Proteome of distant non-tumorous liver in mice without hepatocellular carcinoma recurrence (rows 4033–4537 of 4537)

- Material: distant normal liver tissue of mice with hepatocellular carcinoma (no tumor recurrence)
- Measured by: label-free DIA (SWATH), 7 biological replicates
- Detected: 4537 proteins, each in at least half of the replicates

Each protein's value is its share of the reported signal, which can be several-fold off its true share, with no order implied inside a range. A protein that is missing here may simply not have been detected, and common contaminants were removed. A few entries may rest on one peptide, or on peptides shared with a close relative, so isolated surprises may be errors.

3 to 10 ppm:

| symbol | protein |
| --- | --- |
| 1110065P20Rik | RIKEN cDNA 1110065P20 gene |
| 3110082I17Rik | RIKEN cDNA 3110082I17 gene |
| Aaas | Aladin |
| Aasdhppt | L-aminoadipate-semialdehyde dehydrogenase-phosphopantetheinyl transferase |
| Abhd3 | Phospholipase ABHD3 |
| Abhd6 | Monoacylglycerol lipase ABHD6 |
| Acmsd | 2-amino-3-carboxymuconate-6-semialdehyde decarboxylase |
| Actr10 | Actin-related protein 10 |
| Actr1b | Beta-centractin |
| Acyp2 | Acylphosphatase-2 |
| Adar | Double-stranded RNA-specific adenosine deaminase |
| Adgre1 | Adhesion G protein-coupled receptor E1 |
| Adgre5 | Adhesion G protein-coupled receptor E5 |
| Aif1 | Allograft inflammatory factor 1 |
| Akap13 | A-kinase anchor protein 13 |
| Akap9 | A-kinase anchor protein 9 |
| Akr1c20 | Aldo-keto reductase family 1, member C20 |
| Alas1 | 5-aminolevulinate synthase, non-specific, mitochondrial |
| Aldh18a1 | Delta-1-pyrroline-5-carboxylate synthase |
| Alkbh3 | Alpha-ketoglutarate-dependent dioxygenase alkB homolog 3 |
| Angptl3 | Angiopoietin-related protein 3 |
| Ankhd1 | Ankyrin repeat and KH domain containing 1 |
| Ankmy2 | Ankyrin repeat and MYND domain-containing protein 2 |
| Ankzf1 | tRNA endonuclease ANKZF1 |
| Aph1a | Gamma-secretase subunit APH-1A |
| Apol7a | deleted |
| Apol9a | Apol9a protein (Apolipoprotein L 9a) |
| Arfgap3 | ADP-ribosylation factor GTPase-activating protein 3 |
| Arhgap18 | Rho GTPase-activating protein 18 |
| Arid1a | AT-rich interactive domain-containing protein 1A |
| Arid1b | AT-rich interactive domain-containing protein 1B |
| Arih2 | E3 ubiquitin-protein ligase ARIH2 |
| Arrb1 | Beta-arrestin-1 |
| Asah2 | Neutral ceramidase |
| Atp2b4 | Plasma membrane calcium-transporting ATPase 4 |
| Atp2c1 | Calcium-transporting ATPase type 2C member 1 |
| Atxn3 | Ataxin-3 |
| Bacc1 | BPTF-associated chromatin complex component 1 |
| Bad | Bcl2-associated agonist of cell death |
| Banf1 | Barrier-to-autointegration factor |
| Bbc3 | Bcl-2-binding component 3 |
| Bcat2 | Branched-chain-amino-acid aminotransferase, mitochondrial |
| Bcl9l | B-cell CLL/lymphoma 9-like protein |
| Bloc1s1 | Biogenesis of lysosome-related organelles complex 1 subunit 1 |
| Bloc1s3 | Biogenesis of lysosome-related organelles complex 1 subunit 3 |
| Bltp3b | Bridge-like lipid transfer protein family member 3B |
| Bod1l | Biorientation of chromosomes in cell division protein 1-like 1 |
| Bpnt2 | Golgi-resident adenosine 3',5'-bisphosphate 3'-phosphatase |
| Brap | BRCA1-associated protein |
| Brd3 | Bromodomain-containing protein 3 |
| Brk1 | Protein BRICK1 |
| C1galt1 | Glycoprotein-N-acetylgalactosamine 3-beta-galactosyltransferase 1 |
| C1rb | Complement component C1RB |
| C2 | Complement C2 |
| Camk1 | Calcium/calmodulin-dependent protein kinase type 1 |
| Cbfb | Core-binding factor subunit beta |
| Cc2d1b | Coiled-coil and C2 domain-containing protein 1B |
| Ccdc50 | Coiled-coil domain-containing protein 50 |
| Cd84 | SLAM family member 5 |
| Cdc40 | Pre-mRNA-processing factor 17 |
| Cdh5 | Cadherin-5 |
| Cdk11b | Cyclin-dependent kinase 11B |
| Cdk13 | Cyclin-dependent kinase 13 |
| Cdo1 | Cysteine dioxygenase type 1 |
| Cebpzos | Protein CEBPZOS |
| Cfd | Complement factor D |
| Chm | Rab proteins geranylgeranyltransferase component A 1 |
| Clasp1 | CLIP-associating protein 1 |
| Clcn7 | H(+)/Cl(-) exchange transporter 7 |
| Clec1b | C-type lectin domain family 1 member B |
| Cmtm6 | CKLF-like MARVEL transmembrane domain-containing protein 6 |
| Cnep1r1 | Nuclear envelope phosphatase-regulatory subunit 1 |
| Cnot10 | CCR4-NOT transcription complex subunit 10 |
| Cnot11 | CCR4-NOT transcription complex subunit 11 |
| Coch | Cochlin |
| Cog1 | Conserved oligomeric Golgi complex subunit 1 |
| Cog7 | Conserved oligomeric Golgi complex subunit 7 |
| Cog8 | Conserved oligomeric Golgi complex subunit 8 |
| Col11a2 | Collagen alpha-2(XI) chain |
| Cpsf2 | Cleavage and polyadenylation specificity factor subunit 2 |
| Crls1 | Cardiolipin synthase (CMP-forming) |
| Crnkl1 | Crooked neck-like protein 1 |
| Cstf1 | Cleavage stimulation factor subunit 1 |
| Ctbs | Di-N-acetylchitobiase |
| Ctla2a | Protein CTLA-2-alpha |
| Ctps1 | CTP synthase 1 |
| Ctu2 | Cytoplasmic tRNA 2-thiolation protein 2 |
| Cwc15 | Spliceosome-associated protein CWC15 homolog |
| Cwc27 | Spliceosome-associated protein CWC27 homolog |
| Cyb5d2 | Neuferricin |
| Cybb | NADPH oxidase 2 |
| Cyp2ab1 | Cyp2ab1 protein |
| Dap | Death-associated protein 1 |
| Dapk1 | Death-associated protein kinase 1 |
| Dbr1 | Lariat debranching enzyme |
| Dctn5 | Dynactin subunit 5 |
| Dctn6 | Dynactin subunit 6 |
| Dctpp1 | dCTP pyrophosphatase 1 |
| Ddx18 | ATP-dependent RNA helicase DDX18 |
| Dhx38 | RNA helicase (EC 3.6.4.13) |
| Dip2c | Dip2c protein (Disco interacting protein 2 homolog C) |
| Dipk2a | Divergent protein kinase domain 2A |
| Dnajb6 | DnaJ homolog subfamily B member 6 |
| Dnajc5 | DnaJ homolog subfamily C member 5 |
| Dnmt1 | DNA (cytosine-5)-methyltransferase 1 |
| Dock2 | Dedicator of cytokinesis protein 2 |
| Dock7 | Dedicator of cytokinesis protein 7 |
| Dop1b | Protein DOP1B |
| Dtd1 | D-aminoacyl-tRNA deacylase 1 |
| Dusp28 | Dual specificity phosphatase 28 |
| Edc3 | Enhancer of mRNA-decapping protein 3 |
| Edem3 | ER degradation-enhancing alpha-mannosidase-like protein 3 |
| Eif4ebp2 | Eukaryotic translation initiation factor 4E-binding protein 2 |
| Eipr1 | EARP and GARP complex-interacting protein 1 |
| Eln | Elastin |
| Eloa | Elongin-A |
| Entpd8 | Ectonucleoside triphosphate diphosphohydrolase 8 |
| Evi5 | Ecotropic viral integration site 5 protein |
| Fas | Tumor necrosis factor receptor superfamily member 6 |
| Fbxo4 | F-box only protein 4 |
| Fhl1 | Four and a half LIM domains protein 1 |
| Fmr1 | Fragile X messenger ribonucleoprotein 1 |
| Fyb1 | FYN-binding protein 1 |
| Gab1 | GRB2-associated-binding protein 1 |
| Gabarap | Gamma-aminobutyric acid receptor-associated protein |
| Galc | Galactocerebrosidase |
| Galnt1 | Polypeptide N-acetylgalactosaminyltransferase 1 |
| Gatad2b | Transcriptional repressor p66-beta |
| Gatm | Glycine amidinotransferase, mitochondrial |
| Gbp9 | cDNA sequence BC057170 |
| Ggt6 | Glutathione hydrolase 6 |
| Gipc1 | PDZ domain-containing protein GIPC1 |
| Glipr2 | Golgi-associated plant pathogenesis-related protein 1 |
| Gls | Glutaminase kidney isoform, mitochondrial |
| Gm12250 | Interferon-gamma-inducible GTPase 10 |
| Gm30191 | Predicted gene, 30191 |
| Golga3 | Golgin subfamily A member 3 |
| Gpatch8 | G patch domain-containing protein 8 |
| Gpc1 | Glypican-1 |
| Gpihbp1 | Glycosylphosphatidylinositol-anchored high density lipoprotein-binding protein 1 |
| Gpx7 | Glutathione peroxidase 7 |
| Gramd1c | Protein Aster-C |
| Gtf2f1 | General transcription factor IIF subunit 1 |
| Gtpbp4 | GTP-binding protein 4 |
| Hapstr1 | HUWE1-associated protein modifying stress responses |
| Heatr5b | HEAT repeat-containing protein 5B |
| Hikeshi | Protein Hikeshi |
| Hip1 | Huntingtin-interacting protein 1 |
| Hmgn2 | Non-histone chromosomal protein HMG-17 |
| Homer2 | Homer protein homolog 2 |
| Hook1 | Protein Hook homolog 1 |
| Htt | Huntingtin |
| Ifit3 | Interferon-induced protein with tetratricopeptide repeats 3 |
| Ighv5-12 | Immunoglobulin heavy variable 5-12 |
| Igkv12-41 | Immunoglobulin kappa chain variable 12-41 |
| Igkv2-137 | Immunoglobulin kappa chain variable 2-137 |
| Igkv4-91 | Immunoglobulin kappa chain variable 4-91 |
| Igkv8-19 | Immunoglobulin kappa variable 8-19 |
| Il16 | Pro-interleukin-16 |
| Il6st | Interleukin-6 receptor subunit beta |
| Ints3 | Integrator complex subunit 3 |
| Ints5 | Integrator complex subunit 5 |
| Ints6 | Integrator complex subunit 6 |
| Isca1 | Iron-sulfur cluster assembly 1 homolog, mitochondrial |
| Itch | E3 ubiquitin-protein ligase Itchy |
| Itgal | Integrin alpha-L |
| Itpr3 | Inositol 1,4,5-trisphosphate-gated calcium channel ITPR3 |
| Itsn2 | Intersectin-2 |
| Jmjd6 | Bifunctional arginine demethylase and lysyl-hydroxylase JMJD6 |
| Kdm3b | Lysine-specific demethylase 3B |
| Kiaa1671 | Uncharacterized protein KIAA1671 |
| Klhdc4 | Kelch domain containing 4 |
| Klhdc7a | Kelch domain-containing protein 7A |
| Krt7 | Keratin, type II cytoskeletal 7 |
| Lad1 | Ladinin-1 |
| Lamc1 | Laminin subunit gamma-1 |
| Lcn2 | Neutrophil gelatinase-associated lipocalin |
| Ldlrap1 | Low density lipoprotein receptor adapter protein 1 |
| Lemd3 | Inner nuclear membrane protein Man1 |
| Lims2 | LIM and senescent cell antigen-like-containing domain protein 2 |
| Lpcat2 | Lysophosphatidylcholine acyltransferase 2 |
| Lsm2 | U6 snRNA-associated Sm-like protein LSm2 |
| Lsp1 | Lymphocyte-specific protein 1 |
| Lyar | Cell growth-regulating nucleolar protein |
| Lyrm2 | LYR motif-containing protein 2 |
| Mad1l1 | Mitotic spindle assembly checkpoint protein MAD1 |
| Maged1 | Melanoma-associated antigen D1 |
| Magi1 | Membrane-associated guanylate kinase, WW and PDZ domain-containing protein 1 |
| Magi3 | Membrane-associated guanylate kinase, WW and PDZ domain-containing protein 3 |
| Map2k5 | Dual specificity mitogen-activated protein kinase kinase 5 |
| Map3k5 | Mitogen-activated protein kinase kinase kinase 5 |
| Mcc | Mutated in colorectal cancers |
| Mcl1 | Induced myeloid leukemia cell differentiation protein Mcl-1 homolog |
| Mcm3 | DNA replication licensing factor MCM3 |
| Mcm7 | DNA replication licensing factor MCM7 |
| Mcmbp | Mini-chromosome maintenance complex-binding protein |
| Mical3 | [F-actin]-monooxygenase MICAL3 |
| Micu1 | Calcium uptake protein 1, mitochondrial |
| Mlf2 | Myeloid leukemia factor 2 |
| Mlst8 | Target of rapamycin complex subunit LST8 |
| Mme | Neprilysin |
| Mndal | Myeloid cell nuclear differentiation antigen-like protein |
| Mpo | Myeloperoxidase |
| Mrpl30 | Large ribosomal subunit protein uL30m |
| Mrps11 | Small ribosomal subunit protein uS11m |
| Mrps14 | Small ribosomal subunit protein uS14m |
| Mrps18b | Small ribosomal subunit protein mS40 |
| Mrtfb | Myocardin-related transcription factor B |
| Msh6 | DNA mismatch repair protein Msh6 |
| mt-Nd2 | NADH-ubiquinone oxidoreductase chain 2 |
| Myh11 | Myosin-11 |
| Myo9b | Myosin IXb |
| Ndel1 | Nuclear distribution protein nudE-like 1 |
| Ndst1 | Bifunctional heparan sulfate N-deacetylase/N-sulfotransferase 1 |
| Nelfb | Negative elongation factor B |
| Nfxl1 | Nuclear transcription factor, X-box binding-like 1 |
| Nid1 | Nidogen-1 |
| Nid2 | Nidogen-2 |
| Nifk | MKI67 FHA domain-interacting nucleolar phosphoprotein |
| Nme6 | Nucleoside diphosphate kinase 6 |
| Nmnat3 | Nicotinamide/nicotinic acid mononucleotide adenylyltransferase 3 |
| Nosip | Nitric oxide synthase-interacting protein |
| Nostrin | Nostrin |
| Npm3 | Nucleoplasmin-3 |
| Nr2f2 | COUP transcription factor 2 |
| Nsun4 | 5-cytosine rRNA methyltransferase NSUN4 |
| Ntm | Neurotrimin |
| Nudt16l1 | Tudor-interacting repair regulator protein |
| Nup160 | Nuclear pore complex protein Nup160 |
| Optn | Optineurin |
| Otud6b | Deubiquitinase OTUD6B |
| Oxct1 | Succinyl-CoA:3-ketoacid coenzyme A transferase 1, mitochondrial |
| Pak4 | Serine/threonine-protein kinase PAK 4 |
| Pank4 | 4'-phosphopantetheine phosphatase |
| Paox | Peroxisomal N(1)-acetyl-spermine/spermidine oxidase |
| Pars2 | Probable proline--tRNA ligase, mitochondrial |
| Pawr | PRKC apoptosis WT1 regulator protein |
| Pcolce | Procollagen C-endopeptidase enhancer 1 |
| Pde3b | cGMP-inhibited 3',5'-cyclic phosphodiesterase 3B |
| Pds5b | Sister chromatid cohesion protein PDS5 homolog B |
| Pdzd8 | PDZ domain-containing protein 8 |
| Pex12 | Peroxisome assembly protein 12 |
| Pfn2 | Profilin-2 |
| Pgm2l1 | Glucose 1,6-bisphosphate synthase |
| Phf3 | PHD finger protein 3 |
| Pja1 | E3 ubiquitin-protein ligase Praja-1 |
| Plcb1 | 1-phosphatidylinositol 4,5-bisphosphate phosphodiesterase beta-1 |
| Plcb3 | 1-phosphatidylinositol 4,5-bisphosphate phosphodiesterase beta-3 |
| Plek | Pleckstrin |
| Plekha6 | Pleckstrin homology domain-containing family A member 6 |
| Plekha7 | Pleckstrin homology domain-containing family A member 7 |
| Plod1 | Procollagen-lysine,2-oxoglutarate 5-dioxygenase 1 |
| Plod3 | Multifunctional procollagen lysine hydroxylase and glycosyltransferase LH3 |
| Plp2 | Proteolipid protein 2 |
| Plpp1 | Phospholipid phosphatase 1 |
| Plxnb1 | Plexin-B1 |
| Pnkd | Paroxysmal nonkinesiogenic dyskinesia |
| Pnpla6 | Patatin-like phospholipase domain-containing protein 6 |
| Ppbp | Chemokine subfamily B Cys-X-Cys (Platelet basic protein) (Thymus chemokine 1) |
| Ppcdc | Phosphopantothenoylcysteine decarboxylase |
| Ppfia1 | Ppfia1 protein (Protein tyrosine phosphatase, receptor type, f polypeptide (PTPRF),-interacting protein (liprin), alpha 1) |
| Ppp1r11 | E3 ubiquitin-protein ligase PPP1R11 |
| Ppp4r2 | Serine/threonine-protein phosphatase 4 regulatory subunit 2 |
| Prp4k | Serine/threonine-protein kinase PRP4 homolog |
| Prxl2b | Prostamide/prostaglandin F synthase |
| Ptgfrn | Prostaglandin F2 receptor negative regulator |
| Ptk2b | Protein-tyrosine kinase 2-beta |
| Ptpn12 | Tyrosine-protein phosphatase non-receptor type 12 |
| Pwp1 | Periodic tryptophan protein 1 homolog |
| Pycard | Apoptosis-associated speck-like protein containing a CARD |
| Q80WR5 | UPF0688 protein C1orf174 homolog |
| Q8C3W1 | Uncharacterized protein C1orf198 homolog |
| Rab12 | Ras-related protein Rab-12 |
| Rab13 | Ras-related protein Rab-13 |
| Rab3gap1 | Rab3 GTPase-activating protein catalytic subunit |
| Raet1d | Retinoic acid early-inducible protein 1-delta |
| Rbm15 | RNA-binding protein 15 |
| Rbm33 | RNA-binding protein 33 |
| Rcn2 | Reticulocalbin-2 |
| Rcsd1 | CapZ-interacting protein |
| Renbp | N-acylglucosamine 2-epimerase |
| Rfc2 | Replication factor C subunit 2 |
| Rmc1 | Regulator of MON1-CCZ1 complex |
| Rnf113a2 | Ring finger protein 113A2 |
| Rnf20 | E3 ubiquitin-protein ligase BRE1A |
| Rnf214 | RING finger protein 214 |
| Rnf40 | E3 ubiquitin-protein ligase BRE1B |
| Rps6ka3 | Ribosomal protein S6 kinase alpha-3 |
| Rrp12 | RRP12-like protein |
| Rtf2 | Replication termination factor 2 |
| Rtp3 | Receptor-transporting protein 3 |
| S100a11 | Protein S100-A11 |
| Samd9l | Sterile alpha motif domain-containing protein 9-like |
| Sash1 | SAM and SH3 domain-containing protein 1 |
| Scaf4 | SR-related and CTD-associated factor 4 |
| Scamp2 | Secretory carrier-associated membrane protein 2 |
| Scap | Sterol regulatory element-binding protein cleavage-activating protein |
| Sdf4 | 45 kDa calcium-binding protein |
| Sdhaf1 | Succinate dehydrogenase assembly factor 1, mitochondrial |
| Sdhaf3 | Succinate dehydrogenase assembly factor 3, mitochondrial |
| Selenow | Selenoprotein W |
| Septin6 | Septin-6 |
| Serinc1 | Serine incorporator 1 |
| Setd6 | N-lysine methyltransferase SETD6 |
| Sf3b5 | Splicing factor 3B subunit 5 |
| Sgk2 | Serine/threonine-protein kinase Sgk2 |
| Sgpp1 | Sphingosine-1-phosphate phosphatase 1 |
| Sharpin | Sharpin |
| Shroom1 | Protein Shroom1 |
| Shroom2 | Protein Shroom2 |
| Sin3a | Paired amphipathic helix protein Sin3a |
| Sirpa | Tyrosine-protein phosphatase non-receptor type substrate 1 |
| Skt | Sickle tail protein |
| Slc17a2 | Sodium-dependent phosphate transport protein 3 |
| Slc22a7 | Solute carrier family 22 member 7 |
| Slc2a3 | Solute carrier family 2, facilitated glucose transporter member 3 |
| Slc30a10 | Calcium/manganese antiporter SLC30A10 |
| Slc35a4 | deleted |
| Slc35f6 | Solute carrier family 35 member F6 |
| Slc39a4 | Zinc transporter ZIP4 |
| Slc47a1 | Multidrug and toxin extrusion protein 1 |
| Slc4a1ap | Solute carrier family 4 (anion exchanger), member 1, adaptor protein |
| Slc7a6os | Probable RNA polymerase II nuclear localization protein SLC7A6OS |
| Slc9a6 | Sodium/hydrogen exchanger 6 |
| Slco1a4 | Solute carrier organic anion transporter family member 1A4 |
| Slfn5 | Schlafen family member 5 |
| Smad3 | Mothers against decapentaplegic homolog 3 |
| Smap | Small acidic protein |
| Smc2 | Structural maintenance of chromosomes protein 2 |
| Smim26 | Gene model 561, (NCBI) (Small integral membrane protein 26) |
| Snx15 | Sorting nexin-15 |
| Snx7 | Sorting nexin 7 |
| Spag7 | Sperm-associated antigen 7 |
| Spg21 | Maspardin |
| Srgap2 | SLIT-ROBO Rho GTPase-activating protein 2 |
| Srxn1 | Sulfiredoxin-1 |
| Ssbp3 | Single-stranded DNA-binding protein 3 |
| Stard4 | StAR-related lipid transfer protein 4 |
| Stim2 | Stromal interaction molecule 2 |
| Stk4 | Serine/threonine-protein kinase 4 |
| Stxbp1 | Syntaxin-binding protein 1 |
| Supt6h | Transcription elongation factor SPT6 |
| Tacc1 | Transforming acidic coiled-coil-containing protein 1 |
| Taf15 | TATA-box binding protein associated factor 15 |
| Tbc1d10a | TBC1 domain family member 10A |
| Tbc1d5 | TBC1 domain family member 5 |
| Tbcc | Tubulin-specific chaperone C |
| Tbcd | Tubulin-specific chaperone D |
| Tbk1 | Serine/threonine-protein kinase TBK1 |
| Tbl1xr1 | F-box-like/WD repeat-containing protein TBL1XR1 |
| Tdrd7 | Tudor domain-containing protein 7 |
| Tep1 | Telomerase protein component 1 |
| Tfip11 | Tuftelin-interacting protein 11 |
| Themis2 | Protein THEMIS2 |
| Thoc6 | THO complex subunit 6 homolog |
| Thy1 | Thy-1 membrane glycoprotein |
| Tifa | TRAF-interacting protein with FHA domain-containing protein A |
| Tigar | Fructose-2,6-bisphosphatase TIGAR |
| Tmcc1 | Transmembrane and coiled-coil domains protein 1 |
| Tmem106b | Transmembrane protein 106B |
| Tmem165 | Putative divalent cation/proton antiporter TMEM165 |
| Tmem176b | Transmembrane protein 176B |
| Tmem177 | Transmembrane protein 177 |
| Tmem30b | Cell cycle control protein 50B |
| Tmem38b | Trimeric intracellular cation channel type B |
| Tmem41a | Transmembrane protein 41A |
| Tmem63b | Mechanosensitive cation channel TMEM63B |
| Tmem97 | Sigma intracellular receptor 2 |
| Tmf1 | TATA element modulatory factor |
| Tmppe | Transmembrane protein with metallophosphoesterase domain |
| Tmub1 | Transmembrane and ubiquitin-like domain-containing protein 1 |
| Tnfaip8 | Tumor necrosis factor alpha-induced protein 8 |
| Tnpo2 | Transportin-2 |
| Toe1 | Target of EGR1 protein 1 |
| Top2a | DNA topoisomerase 2-alpha |
| Tpcn1 | Two pore calcium channel protein 1 |
| Trim12c | Tripartite motif-containing 12C |
| Trim2 | Tripartite motif-containing protein 2 |
| Trmt1 | tRNA (guanine(26)-N(2))-dimethyltransferase |
| Trp53i11 | Tumor protein p53-inducible protein 11 |
| Txnrd3 | Thioredoxin reductase 3 |
| Ubac1 | Ubiquitin-associated domain-containing protein 1 |
| Ubl7 | Ubiquitin-like protein 7 |
| Ubp1 | Upstream-binding protein 1 |
| Ubr3 | E3 ubiquitin-protein ligase UBR3 |
| Ubtf | Nucleolar transcription factor 1 |
| Ubxn6 | UBX domain-containing protein 6 |
| Unc119b | Protein unc-119 homolog B |
| Usp25 | Ubiquitin carboxyl-terminal hydrolase 25 |
| Vps16 | Vacuolar protein sorting-associated protein 16 homolog |
| Vps37b | Vacuolar protein sorting-associated protein 37B |
| Vrk3 | Serine/threonine-protein kinase VRK3 |
| Wdfy3 | WD repeat and FYVE domain-containing protein 3 |
| Wdr82 | WD repeat-containing protein 82 |
| Wfs1 | Wolframin |
| Xrcc1 | DNA repair protein XRCC1 |
| Yif1a | Protein YIF1A |
| Yif1b | Protein YIF1B |
| Ylpm1 | YLP motif-containing protein 1 |
| Ythdf2 | YTH domain-containing family protein 2 |
| Zc3h11a | Zinc finger CCCH domain-containing protein 11A |
| Zc3h4 | Zinc finger CCCH domain-containing protein 4 |
| Zdhhc5 | Palmitoyltransferase ZDHHC5 |
| Zfand2b | AN1-type zinc finger protein 2B |
| Zhx3 | Zinc fingers and homeoboxes protein 3 |
| Znf512 | Zinc finger protein 512 |
| Znf638 | Zinc finger protein 638 |
| Zw10 | Centromere/kinetochore protein zw10 homolog |

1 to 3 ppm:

| gene | name |
| --- | --- |
| Ablim1 | Actin-binding LIM protein 1 |
| Acbd6 | Acyl-CoA-binding domain-containing protein 6 |
| Adcy9 | Adenylate cyclase type 9 |
| Agap3 | Arf-GAP with GTPase, ANK repeat and PH domain-containing protein 3 |
| Ahsp | Alpha-hemoglobin-stabilizing protein |
| Aldh3b2 | Aldehyde dehydrogenase family 3 member B2 |
| Angel2 | Protein angel homolog 2 |
| Apobr | Apolipoprotein B receptor |
| Arhgap45 | Rho GTPase-activating protein 45 |
| Arhgap5 | Rho GTPase-activating protein 5 |
| Atp9b | Probable phospholipid-transporting ATPase IIB |
| Aven | Cell death regulator Aven |
| Bmp2k | BMP-2-inducible protein kinase |
| Bola3 | BolA-like protein 3 |
| Casp12 | Caspase-12 |
| Cbl | E3 ubiquitin-protein ligase CBL |
| Ccnt1 | Cyclin-T1 |
| Cd151 | CD151 antigen |
| Chchd6 | MICOS complex subunit Mic25 |
| CPXV |  |
| Crlf3 | Cytokine receptor-like factor 3 |
| Cwc22 | Pre-mRNA-splicing factor CWC22 homolog |
| Cyp39a1 | 24-hydroxycholesterol 7-alpha-hydroxylase |
| Dbn1 | Drebrin |
| Ddx56 | Probable ATP-dependent RNA helicase DDX56 |
| Dhrsx | Polyprenol dehydrogenase |
| Dock8 | Dedicator of cytokinesis protein 8 |
| Eef2k | Eukaryotic elongation factor 2 kinase |
| Egln1 | Egl nine homolog 1 |
| Elmo1 | Engulfment and cell motility protein 1 |
| Etnk1 | Ethanolamine kinase 1 |
| Evl | Ena/VASP-like protein |
| F8a1 | 40-kDa huntingtin-associated protein |
| Gfra1 | GDNF family receptor alpha-1 |
| Golph3l | Golgi phosphoprotein 3-like |
| Gprc5c | G-protein coupled receptor family C group 5 member C |
| Hmgcr | 3-hydroxy-3-methylglutaryl-coenzyme A reductase |
| Irf2bpl | Probable E3 ubiquitin-protein ligase IRF2BPL |
| Irf6 | Interferon regulatory factor 6 |
| Iws1 | Protein IWS1 homolog |
| Kalrn | Kalirin |
| Maea | E3 ubiquitin-protein transferase MAEA |
| Map3k7 | Mitogen-activated protein kinase kinase kinase 7 |
| Map4k3 | Mitogen-activated protein kinase kinase kinase kinase 3 |
| Mier1 | Mesoderm induction early response protein 1 |
| Morf4l2 | Mortality factor 4-like protein 2 |
| Nelfa | Negative elongation factor A |
| Nelfe | Negative elongation factor E |
| Ninj1 | Ninjurin-1 |
| Nmd3 | 60S ribosomal export protein NMD3 |
| Osbpl2 | Oxysterol-binding protein-related protein 2 |
| Pbxip1 | Pre-B-cell leukemia transcription factor-interacting protein 1 |
| Pde4dip | Myomegalin |
| Pet100 | Protein PET100 homolog, mitochondrial |
| Pih1d1 | PIH1 domain-containing protein 1 |
| Pik3cb | Phosphatidylinositol 4,5-bisphosphate 3-kinase catalytic subunit beta isoform |
| Pkn2 | Serine/threonine-protein kinase N2 |
| Ppl | Periplakin |
| Ppp1r18 | Phostensin |
| Ptprk | Receptor-type tyrosine-protein phosphatase kappa |
| Q920E7 | Pterin-mimicking anti-idiotope heavy chain variable region |
| Rab11fip5 | Rab11 family-interacting protein 5 |
| Rgs10 | Regulator of G-protein signaling 10 |
| Rngtt | mRNA-capping enzyme |
| Rrm1 | Ribonucleoside-diphosphate reductase large subunit |
| Sbno1 | Protein strawberry notch homolog 1 |
| Sh3bp2 | SH3 domain-binding protein 2 |
| Slc32a1 | Vesicular inhibitory amino acid transporter |
| Slc7a5 | Large neutral amino acids transporter small subunit 1 |
| Smpd4 | Sphingomyelin phosphodiesterase 4 |
| Sumo3 | Small ubiquitin-related modifier 3 |
| Syne2 | Nesprin-2 |
| Sytl4 | Synaptotagmin-like protein 4 |
| Tdrkh | Tudor and KH domain-containing protein |
| Tgfb1i1 | Transforming growth factor beta-1-induced transcript 1 protein |
| Tnrc6b | Trinucleotide repeat-containing gene 6B protein |
| Trip6 | Thyroid receptor-interacting protein 6 |
| Tsr1 | Pre-rRNA-processing protein TSR1 homolog |
| Ttc32 | Tetratricopeptide repeat protein 32 |
| Ttc9c | Tetratricopeptide repeat protein 9C |
| Ubr2 | E3 ubiquitin-protein ligase UBR2 |
| Uprt | Uracil phosphoribosyltransferase homolog |
| Usp38 | Ubiquitin carboxyl-terminal hydrolase 38 |
| Vps33b | Vacuolar protein sorting-associated protein 33B |
| Vps50 | Syndetin |
| Zhx2 | Zinc fingers and homeoboxes protein 2 |

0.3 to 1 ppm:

| gene | name |
| --- | --- |
| Adgrg3 | Adhesion G protein-coupled receptor G3 |
| Akap12 | A-kinase anchor protein 12 |
| Ighv1-74 | Immunoglobulin heavy variable V1-74 |
| Itpripl1 | Inositol 1,4,5-trisphosphate receptor-interacting protein-like 1 |
| Lamb2 | Laminin subunit beta-2 |
| Pbdc1 | Protein PBDC1 |
| Scaf1 | Splicing factor, arginine/serine-rich 19 |
| Smarca4 | SWI/SNF-related matrix-associated actin-dependent regulator of chromatin subfamily A member 4 |
| Tmem40 | Transmembrane protein 40 |
| Unc93b1 | Protein unc-93 homolog B1 |
| Zc3h13 | Zinc finger CCCH domain-containing protein 13 |